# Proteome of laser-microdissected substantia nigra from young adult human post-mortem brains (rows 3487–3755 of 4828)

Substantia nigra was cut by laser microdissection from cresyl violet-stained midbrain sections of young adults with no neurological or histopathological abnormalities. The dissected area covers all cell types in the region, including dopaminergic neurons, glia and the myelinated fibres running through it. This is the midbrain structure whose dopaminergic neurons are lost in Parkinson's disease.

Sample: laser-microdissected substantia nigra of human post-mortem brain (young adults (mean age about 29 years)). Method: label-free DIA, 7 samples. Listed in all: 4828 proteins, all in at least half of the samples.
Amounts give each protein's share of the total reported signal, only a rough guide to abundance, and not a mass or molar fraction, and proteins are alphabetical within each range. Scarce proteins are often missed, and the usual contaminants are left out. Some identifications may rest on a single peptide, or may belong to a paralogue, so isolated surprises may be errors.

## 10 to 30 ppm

- ABCB6
- ABCD3
- ABHD14B
- ADAR
- AIFM3
- AJM1
- ALG13
- AP3B1
- APBA2
- APCS
- API5
- ARMH3
- ARMT1
- ASAP2
- ASNS
- ATP13A2
- B3GAT3
- BSDC1
- C2orf88
- CA8
- CAPRIN2
- CDIPT
- CHPF2
- CIAO2A
- CLINT1
- CNTNAP3B/CNTNAP3
- COASY
- COMTD1
- COPG2
- CPOX
- CRACDL
- CRBN
- CRPPA
- CYP46A1
- DAP3
- DENND4B
- DIS3L2
- DOCK1
- DPY19L1
- DYNLT1
- DYSF
- EIF2B3
- EIF3F
- EVL
- FGA
- FGD4
- GALNS
- GNPDA2
- GSTT2
- H0YIV9, Glutamyl-tRNA(Gln) amidotransferase subunit C, mitochondrial
- HID1
- HNRNPAB
- HPCAL4
- IAH1
- IDS
- IFIT1
- IGHG3
- IGKV3D-20
- INPP5K
- ISCA1
- ITGA1
- ITGA7
- KPNA4
- LDAH
- LINGO3
- MGLL
- MMGT1
- MOCS2
- MRPL4
- MRPL48
- MRPS27
- MRPS31
- MSRB2
- MTHFD1L
- MYO1C
- NAPRT
- NDUFAF1
- NDUFB6
- NIBAN2
- NKIRAS1
- NLGN3
- NRDC
- NYAP2
- ODR4
- OGFR
- OSGEP
- PDCD10
- PDK1
- PDLIM5
- PEX11B
- PGGT1B
- PICK1
- PIGK
- PKIG
- PLCXD3
- PLP2
- PPP3R1
- PRKAR1B
- PRKCE
- RABAC1
- RAC3
- RELA
- RENBP
- REPS1
- RNF170
- RNPS1
- SCRN2
- SDCBP
- SEC16A
- SLC16A3
- SLC18B1
- SLC23A2
- SLC9A6
- SMCR8
- SMPD1
- SNAP23
- SNX19
- SPHK2
- SRXN1
- TARS3
- TECPR1
- TMCC2/TMCC1
- TMED4
- TMEM132A
- TMEM14C
- TMEM63B
- TPD52L2
- TPRG1L
- TRIM14
- TRIM28
- TRIM32
- TRIM36
- TSC1
- UBA5
- UBE2D3
- USP11
- USP24
- USP46
- USP8
- WDR41
- YLPM1
- ZDHHC17
- ZER1

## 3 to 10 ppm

- ACSS2
- ADAM11
- AKAP7
- ALDH1B1
- AMY2A/AMY1B/AMY1C/…
- ANGPT1
- ANO10
- ANP32A
- APEX1
- ARIH1
- AUP1
- BTBD8
- BTF3
- C19orf25
- CACNB1
- CBS
- CCDC93
- CDC42EP2
- CDH20
- CNBP
- CNTNAP4
- COL6A2
- COL6A3
- CPNE7
- CSNK1A1
- CYP4X1
- D2HGDH
- DAAM2
- DGKH
- DSP
- EDC4
- EFEMP1
- ELP2
- EPHA4
- ERLEC1
- ERLIN1
- EVI5L
- F2
- FHIP2A
- GADD45GIP1
- GALM
- GCA
- GGH
- GGPS1
- GLTP
- GNG3
- GPAT4
- GPRC5B
- H1-10
- HHATL
- HIP1
- HLA-DRB1
- HTR1B
- ICA1
- IP6K1
- ITGB2
- KCTD2
- LRSAM1
- LYRM1
- MAST3
- MCRIP1
- MINDY1
- MPDZ
- MRPL16
- MRPL28
- MRPL49
- MRPL53
- MTMR12
- MVB12B
- NDUFAB1
- NELL2
- NHLRC2
- NOP56
- NT5DC1
- NTMT1
- NUDT16L1
- NUDT19
- NUMB
- OTUD7B
- OXTR
- PALD1
- PALLD
- PALS1
- PARS2
- PAXX
- PDZD11
- PITPNM3
- PLCH2
- PLEKHA1
- PNMA8B
- PNP
- POGLUT1
- PPP2R5C
- RAB11FIP2
- RAB31
- RABEP2
- RANBP3
- RBM3
- RET
- RGS20
- RIMBP2
- RNF123
- RPS27L
- SCRN3
- SEZ6L
- SF3B4
- SLC1A5
- SPTLC2
- STX5
- SURF1
- TAGLN2
- TANGO2
- TAX1BP3
- TBXAS1
- TFCP2/UBP1
- THUMPD1
- TM9SF2
- TMLHE
- TRIM25
- TSPAN15
- TUBB6
- UMPS
- UNC45A
- VPS26C
- WDR91
- WLS